## TG 15:1_15:1_16:0

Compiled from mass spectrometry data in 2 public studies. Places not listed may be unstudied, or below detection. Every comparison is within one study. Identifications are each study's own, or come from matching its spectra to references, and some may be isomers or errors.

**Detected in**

blood plasma (Homo sapiens) — 1 study
lung (Mus musculus) — 1 study
lung (Mus musculus with Mycobacterium tuberculosis) — 1 study